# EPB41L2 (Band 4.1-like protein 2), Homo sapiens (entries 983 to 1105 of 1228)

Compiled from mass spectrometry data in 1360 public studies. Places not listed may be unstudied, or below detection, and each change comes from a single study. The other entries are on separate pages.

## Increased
palbociclib (7 days) vs DMSO, serum-free medium for the last 24 h [human MDA-MB-231 breast cancer cells]: 1.3x (n=3)
palbociclib (7 days) vs DMSO [serum-free culture medium of human MDA-MB-231 breast cancer cells]: 1.4x (n=3)
MDA-MB-231 triple-negative breast cancer cells vs non-tumorigenic MCF-10A cells [human MDA-MB-231 breast cancer cells vs human MCF-10A breast epithelial cells]: 2.5x (n=9)
IFN-γ (24 h) vs no IFN-γ, both with negative control siRNA [human NCI-H1944 lung adenocarcinoma cells]: 1.3x (n=3)
IFN-γ (48 h) vs no IFN-γ, both with negative control siRNA [human NCI-H1944 lung adenocarcinoma cells]: 1.4x (n=3)
IFN-γ (24 h) vs no IFN-γ, both with PTP4A1 siRNA [human NCI-H1944 lung adenocarcinoma cells]: 1.4x (n=3)
IFN-γ (48 h) vs no IFN-γ, both with PTP4A1 siRNA [human NCI-H1944 lung adenocarcinoma cells]: 1.3x (n=3)
day 120 vs day 40 in hSYN1::dTomato+ neurons [hSYN1::dTomato-positive cells FACS-sorted from telencephalic organoids grown from human H9 dual reporter stem cells]: 2.6x (n=3)
PC3 prostate cancer cells vs benign RWPE-1 cells, both in MEM [human PC3 prostate cancer cells vs human RWPE-1 benign prostate epithelial cells]: 2.5x (n=3)
signet ring carcinoma cells vs non-cancerous epithelial cells [laser-microdissected cells from formalin-fixed prostate tissue of a patient with signet ring cell carcinoma]: 3.5x (n=3)
ZNF217 knockout vs wild type [human RC-K8 lymphoma cell clones]: 4.4x (n=4)
day 8 vs day 0 of neuronal induction, 3D culture [human ReNcell neural stem cells differentiated into neurons]: 1.5x (n=2)
day 18 vs day 0 of neuronal induction, 3D culture [human ReNcell neural stem cells differentiated into neurons]: 1.5x (n=2)
retinoic acid in 10% FBS for 6 days vs undifferentiated [human SH-SY5Y neuroblastoma cells]: 3.2x (n=3)
retinoic acid then retinoic acid plus TPA in 10% FBS for 6 days vs undifferentiated [human SH-SY5Y neuroblastoma cells]: 4x (n=3)
retinoic acid in 3% FBS for 6 days vs undifferentiated [human SH-SY5Y neuroblastoma cells]: 2.9x (n=3)
MZ1-resistant vs parental [human SUM159 breast cancer cells]: 2.8x (n=4)
Sertoli cell only syndrome vs obstructive azoospermia with normal spermatogenesis [formalin-fixed paraffin-embedded testis biopsies from men with azoospermia]: 1.9x (n=9)
TNF plus cycloheximide (4 h) vs before treatment [culture supernatant of human THP-1 cells]: 3.8x (n=4)
TNF plus cycloheximide (24 h) vs before treatment [culture supernatant of human THP-1 cells]: 2x (n=4)
M2-like polarization (IL-4 + IL-13) vs M0 macrophages [PMA-differentiated human THP-1 macrophages]: 1.6x (n=3)

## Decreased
actinomycin D + nutlin-3a vs untreated [human A549 lung carcinoma cells (lysate)]: 3.2x (n=3)
RTCB knockout vs non-targeting control, both pre-treated with interferon alpha [human A549 lung adenocarcinoma cells pre-treated with interferon alpha]: 1.5x (n=4)
dexamethasone (1 µM, 48 h) vs untreated [human A549 lung adenocarcinoma cells]: 1.8x (n=4)
adrenocortical tumour vs normal adrenal tissue [adrenal gland tissue from children]: 1.9x (n=32)
adipogenic differentiation (14 days) vs undifferentiated [human bone marrow-derived mesenchymal stromal cells expanded in culture]: 2.2x (n=5)
triple-negative breast tumor vs matched adjacent non-tumor tissue [surgically resected breast tissue from patients with triple-negative breast cancer]: 2.3x (n=9)
neurons vs neural progenitor cells [cortical neurons differentiated from human induced pluripotent stem cells vs neural progenitor cells differentiated from human induced pluripotent stem cells]: 2.1x (n=6)
cortical organoids (IDMA medium) vs undifferentiated iPSCs [10-week cortical organoids differentiated from human induced pluripotent stem cells vs human induced pluripotent stem cells (UCLiOO017-A-1 line)]: 10x (n=3)
cortical organoids (BrainPhys medium) vs undifferentiated iPSCs [10-week cortical organoids differentiated from human induced pluripotent stem cells vs human induced pluripotent stem cells (UCLiOO017-A-1 line)]: 16x (n=3)
conversion into adipocyte-like cells vs non-converted fibroblasts [normal human dermal fibroblasts cultured in vitro]: 3.9x (n=6)
30 days of differentiation vs undifferentiated stem cells [human neocortex-derived neuroepithelial stem cell cultures]: 1.9x (n=3)
90 days of differentiation vs undifferentiated stem cells [human neocortex-derived neuroepithelial stem cell cultures]: 2.3x (n=3)
120 days of differentiation vs undifferentiated stem cells [human neocortex-derived neuroepithelial stem cell cultures]: 2.1x (n=2)
polychromatophilic stage vs late basophilic stage [FACS-sorted erythroid cells from in vitro differentiation of human CD34+ hematopoietic stem and progenitor cells]: 1.6x (n=4)
neoplastic parenchyma vs histologically healthy acinar parenchyma [microdissected parenchymal regions of pancreas from pancreatic ductal adenocarcinoma patients]: 1.7x (n=9)
invasive carcinoma vs FOXJ1-negative epithelium [laser-microdissected epithelial cells from human fallopian tube lesions and high-grade serous carcinoma]: 3.7x (n=6)
YRDC knockdown vs control knockdown, both in high threonine medium [human GSC456 glioblastoma stem cells]: 1.3x (n=4)
hydrocortisone (2.75 µM, 48 h) vs vehicle [human H1944 lung adenocarcinoma cells grown after hormone deprivation]: 2.8x (n=3)
TIMMDC1 knockout vs wild type [human HEK293T cells]: 1.6x (n=3)
MG132 vs DMSO in cysteine-free medium [human HEK293T cells]: 1.8x (n=4)
day 11 vs day 7 of culture [human hematopoietic stem cells cultured ex vivo]: quantified only in Day 7 (n=4)
50 µM mitragynine (24 h) vs DMSO vehicle [human HT-29 colorectal adenocarcinoma cells]: 1.7x (n=5)
MERS-CoV infection (24 h) vs mock [human Huh7 hepatoma cells]: 1.4x (n=3)
induced hepatocytes vs iPSCs, both control [induced hepatocytes differentiated from human iPSCs in culture vs human induced pluripotent stem cells]: 2.2x (n=5)
Ngn2-induced neurons (18 days) vs hiPSCs [human hiPSC-derived Ngn2-induced neurons vs human hiPSCs]: 4.2x (n=2)
day 8 vs day 0 of neuronal differentiation [H9 human embryonic stem cells differentiating into induced neurons by NGN2 induction]: 1.8x (n=2)
day 10 vs day 0 of neuronal differentiation [H9 human embryonic stem cells differentiating into induced neurons by NGN2 induction]: 2.1x (n=2)
day 12 vs day 0 of neuronal differentiation [H9 human embryonic stem cells differentiating into induced neurons by NGN2 induction]: 1.9x (n=2)
9 days of differentiation vs undifferentiated iPSCs [human iPSC-derived NGN2-induced glial-free excitatory neurons (igNeurons) differentiated from iPSCs]: 4x (n=3)
day 40 neurons vs undifferentiated iPSCs [human iPSC-derived NGN2-induced glial-free excitatory neurons (igNeurons) differentiated from iPSCs]: 8.6x (n=3)
day 7 of neuronal induction vs undifferentiated iPSCs [human iPSC-derived cells carrying doxycycline-inducible NGN2, cultured feeder-free]: 4.1x (n=3)
day 14 of neuronal induction vs undifferentiated iPSCs [human iPSC-derived cells carrying doxycycline-inducible NGN2, cultured feeder-free]: 3.7x (n=3)
day 60 vs day 5 of maturation, wild type [human iPSC-derived cardiomyocytes]: 14x (n=3)
day 60 vs day 5 of maturation, cTnC D65A mutant [human iPSC-derived cardiomyocytes]: 21x (n=3)
day 17 of differentiation vs day 0 [human induced pluripotent stem cells differentiated into keratinocytes in culture]: 6.9x (n=5)
IFNγ plus LPS vs IL-4 (48 h) [macrophages differentiated from human induced pluripotent stem cells]: 1.7x (n=3)
day 7 of neuronal differentiation vs undifferentiated iPSCs [human KOLF2.1J iPSCs differentiated into neurons in culture]: 2.8x (n=5)
day 10 of neuronal differentiation vs undifferentiated iPSCs [human KOLF2.1J iPSCs differentiated into neurons in culture]: 5.4x (n=5)
day 14 of neuronal differentiation vs undifferentiated iPSCs [human KOLF2.1J iPSCs differentiated into neurons in culture]: 8.3x (n=5)
day 21 of neuronal differentiation vs undifferentiated iPSCs [human KOLF2.1J iPSCs differentiated into neurons in culture]: 9.1x (n=5)
day 28 of neuronal differentiation vs undifferentiated iPSCs [human KOLF2.1J iPSCs differentiated into neurons in culture]: 9.3x (n=5)
day 21 of differentiation vs day 0 iPSCs [human Ff-I01 iPSCs differentiated into hepatocyte-like cells in 2D culture]: 2.9x (n=3)
apical-out suspension culture vs Matrigel culture, both in differentiation medium for 6 days [human jejunal enteroids derived from adult stem cells]: 1.6x (n=4)
RNF19B activation vs non-targeting control, both after CTL019 CAR-T cells [human JeKo-1 mantle cell lymphoma cells with CRISPR activation]: 2x (n=3)
chronic BRAF-inhibitor resistant vs parental, both DMSO-treated [human K029A melanoma cells]: 1.7x (n=3)
PMA vs untreated, in SNORD127-inactivated cells [human K562 cells with SNORD127 gene inactivated]: 1.5x (n=3)
ATP6V1E1 knockdown vs non-targeting control [lysosomes isolated by Lyso-IP from human K562 CRISPRi cells (total lysosomal extract)]: 4x (n=3)
imatinib-resistant ImR vs parental K562, both drug-free [human K562 chronic myeloid leukemia cells and their imatinib-resistant derivative ImR]: 1.4x (n=4)
chromophobe renal cell carcinoma tumour vs adjacent healthy kidney tissue [adjacent non-tumour kidney tissue from patients with chromophobe renal cell carcinoma]: quantified only in healthy kidney (n=10)
differentiation day 3 (72 h) vs proliferating myoblasts (day -1) [immortalized human KM155C25 skeletal muscle satellite cells]: 1.4x (n=3)
differentiation day 4 (96 h) vs proliferating myoblasts (day -1) [immortalized human KM155C25 skeletal muscle satellite cells]: 1.5x (n=3)
10 nM R1881 vs ethanol vehicle [human LNCaP cells grown in charcoal-stripped serum medium]: 1.7x (n=3)
lung adenocarcinoma vs matched adjacent normal lung [surgically resected lung tissue from lung adenocarcinoma patients]: 2.1x (n=22)
lung tumor vs normal tumor-adjacent tissue [lung tissue of non-small cell lung cancer patients]: 2.7x (n=25)
CL1-5 cell line vs CL1-0 cell line [membrane proteins from human lung adenocarcinoma cell lines]: 3.4x (n=3)
tamoxifen-resistant (TAMR) vs parental, both serum-starved and unstimulated [human MCF7 breast cancer cells]: 2.1x (n=3)
tamoxifen-resistant (TAMR) cells with 4-hydroxytamoxifen vs parental cells in normal medium [human MCF7 breast cancer cells]: 2.1x (n=3)
100 nM crenolanib vs DMSO control [human MOLM-14 acute myeloid leukemia cells]: 1.3x (n=3)
CAF-induced MDSC vs immature dendritic cells [monocyte-derived myeloid cells from healthy human blood donors]: 2x (n=3)
doxycycline-induced CDS2 knockout vs DMSO vehicle [human OMM2.5 uveal melanoma cells expressing Cas9 with a doxycycline-inducible CDS2 sgRNA]: 1.4x (n=3)
sotorasib (5 days) vs DMSO [human pancreatic ductal adenocarcinoma cells]: 1.6x (n=3)
enlarged cells vs contact-inhibited cells, both in palbociclib for 6 days [human RPE1 cells arrested in G1 with palbociclib]: 1.5x (n=3)
rosiglitazone vs DMSO (8 days) [in vitro differentiated human SGBS adipocytes]: 1.8x (n=3)
10 µM TBBPS vs DMSO (8 days) [in vitro differentiated human SGBS adipocytes]: 1.7x (n=4)
10 µM TCBPS vs DMSO (8 days) [in vitro differentiated human SGBS adipocytes]: 1.6x (n=4)
2 days after wounding vs 1 day after wounding [full-thickness skin biopsies from leg wounds of healthy older adults]: 1.5x (n=14)
7 days after wounding vs 1 day after wounding [full-thickness skin biopsies from leg wounds of healthy older adults]: 2.1x (n=14)
periprosthetic joint infection vs non-infectious arthroplasty failure [sonicate fluid from arthroplasty components removed at revision surgery from people]: 2.2x (n=24)
PMA-differentiated M0 macrophages vs undifferentiated THP-1 monocytes [PMA-differentiated human THP-1 macrophages vs human THP-1 cells]: 2.6x (n=3)
U266 EVs vs MM.1s EVs [extracellular vesicles from human U266 multiple myeloma cells vs extracellular vesicles from human MM.1s multiple myeloma cells]: 4.1x (n=3)
reconditioning with whole blood vs decellularized [tissue-engineered human veins]: 1.4x (n=15)

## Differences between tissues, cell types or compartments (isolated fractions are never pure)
embryonal carcinoma cells vs foreskin fibroblasts [Homo sapiens]: 7.1x higher (n=3)
primary adipocytes vs stromal vascular fraction [Homo sapiens]: 1.9x higher (n=7)
anion exchange early peak vs protein extract [guanidine-HCl extracts of thoracic aortic aneurysm tissue from patients]: 3.1x higher (n=3)
anion exchange late peak vs early peak [guanidine-HCl extracts of thoracic aortic aneurysm tissue from patients]: 4x lower (n=3)
density fraction 4 (endo-lysosomal-enriched EVs) vs fraction 1 (plasma membrane-enriched EVs) [extracellular vesicles isolated by density gradient from postmortem brain tissue of individuals with Alzheimer's disease]: 1.8x higher (n=8)
density fraction 8 vs fraction 1 [extracellular vesicles isolated by density gradient from postmortem brain tissue of individuals with Alzheimer's disease]: 2x higher (n=5)
immune-enriched vs tumor-enriched cellular neighborhood [archival FFPE triple-negative breast cancer tissue, laser-microdissected cellular neighborhoods]: 1.9x lower (n=4)
CAF secretome vs colorectal cancer cell secretome [Homo sapiens culture medium]: 1.3x higher (n=9)
P1 subpopulation vs unfractionated bulk sEVs [Homo sapiens cardiac progenitor cells extracellular vesicles]: 4.5x higher (n=4)
P3 subpopulation vs unfractionated bulk sEVs [Homo sapiens cardiac progenitor cells extracellular vesicles]: 3.1x lower (n=4)
membrane/organelle fraction vs cytosol, resting cells [Homo sapiens CD4+ T cells]: 2.8x higher (n=3)
nucleus vs cytoplasm in mock-infected cells [Homo sapiens cultured cells]: 6.4x higher (n=4)
cultured fibroblasts vs cultured keratinocytes [Homo sapiens]: 2.4x higher (n=5)
exomeres vs extracellular vesicle pellet, 2D culture [conditioned medium of human DiFi colorectal cancer cells]: 2.5x lower (n=3)
supermeres vs extracellular vesicle pellet, 2D culture [conditioned medium of human DiFi colorectal cancer cells]: 9.7x lower (n=3)
supermeres vs extracellular vesicle pellet, 3D culture [conditioned medium of human DiFi colorectal cancer cells]: 4.8x lower (n=3)
heavy EVs vs small EVs [conditioned medium of human DiFi colorectal cancer cells grown in a 3D hollow-fiber bioreactor]: 5.9x lower (n=4)
non-vesicular fraction vs small EVs [conditioned medium of human DiFi colorectal cancer cells grown in a 3D hollow-fiber bioreactor]: quantified only in Small EVs (n=4)
epithelium overlying fibroblastic foci vs IPF alveoli [laser-capture microdissected formalin-fixed lung tissue from humans]: 6.5x lower (n=11)
FOXJ1-positive vs FOXJ1-negative epithelium [laser-microdissected epithelial cells from human fallopian tube lesions and high-grade serous carcinoma]: 1.9x lower (n=25)
foreskin fibroblasts vs H9 embryonic stem cells [Homo sapiens]: 1.4x lower (n=3)
foreskin fibroblasts vs HS980 embryonic stem cells [Homo sapiens]: 1.5x lower (n=3)
nuclear vs cytoplasmic fraction, mock-infected [Homo sapiens foreskin fibroblasts]: 1.5x higher (n=3)
plasma membrane vs crude membrane in HBMEC/ciB cells [Homo sapiens HBMEC/ciB cells]: 1.9x higher (n=3)
plasma membrane vs crude membrane in hCMEC/D3 cells [Homo sapiens hCMEC/D3 cells]: 1.7x higher (n=3)
immortalized HCMEC/D3 cells vs primary HBMVEC [Homo sapiens]: 2.2x higher (n=3)
nuclear fraction vs cytoplasmic fraction [Homo sapiens HEK293F cells]: 2.9x higher (n=4)
hepatic stellate cells vs hepatocytes [Homo sapiens]: 72x higher (n=3)
HT-29 cells vs iPSCs [Homo sapiens]: 3.3x lower (n=3)
HUVECs vs iPSCs [Homo sapiens]: 3.4x lower (n=3)
30,000 g pellet vs 10,000 g pellet [extracellular vesicles from conditioned medium of human Jurkat cells]: 1.7x higher (n=3)